## Caenorhabditis elegans mtx-2, Metaxin-2 homolog [P34599]

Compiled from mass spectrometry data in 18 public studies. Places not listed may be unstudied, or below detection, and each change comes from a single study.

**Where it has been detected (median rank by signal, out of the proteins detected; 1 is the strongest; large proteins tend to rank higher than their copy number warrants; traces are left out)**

* young adult | no. 1500 of 5200 (2 studies, 1200 to 1800)
* gonad | no. 1300 of 2700 (1 study)
* L4 larva | no. 2000 of 6000 (1 study)
* whole body | no. 2000 of 5200 (5 studies, 1300 to 3000)
* intestine | no. 1400 of 2100 (1 study)
* whole animal | no. 2100 of 5000 (3 studies, 2000 to 2500)
* gravid adult | no. 1800 of 3400 (1 study)
* dauer larva | no. 1800 of 3100 (1 study)
* whole organism | no. 2200 of 4500 (5 studies, 1300 to 3100)
* larva | no. 2300 of 3300 (1 study)

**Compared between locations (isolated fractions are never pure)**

* Caenorhabditis elegans | gonad vs intestine, single-worm tissue | 3.2-fold lower (n=6)
* Caenorhabditis elegans | gonad vs intestine, tissue pooled from five worms | 2.1-fold lower (n=4)